## Plasmodium falciparum PF3D7_1351000 – Phosphatidylinositol transfer protein, putative [Q8IDI9]

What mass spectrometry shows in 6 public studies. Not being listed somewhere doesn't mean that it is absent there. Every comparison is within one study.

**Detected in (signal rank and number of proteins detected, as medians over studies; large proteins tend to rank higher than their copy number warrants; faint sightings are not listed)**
gametocytes: #1100 of 4300 (1 study)
cultured cells: #1500 of 3800 (2 studies, 1500 to 1600)
asexual blood stage (Plasmodium falciparum with Homo sapiens): #2300 of 5900 (1 study)
cultured cells (Plasmodium falciparum with Homo sapiens): #1500 of 2500 (1 study)

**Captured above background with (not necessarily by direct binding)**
streptavidin pull-downs from Plasmodium falciparum 3D7 blood-stage parasites expressing 2xFKBP-PfVAP and FRB-miniTurbo; rapalog-induced miniTurbo recruitment to PfVAP vs no rapalog: 4.1× (n=3)
streptavidin pull-downs from Plasmodium falciparum PfPhIL1-BirA-GFP blood-stage parasites vs streptavidin pull-downs from Plasmodium falciparum 3D7 blood-stage parasites; PhIL1-BirA-GFP with biotin vs wild-type 3D7 with biotin: 5.5× (n=2)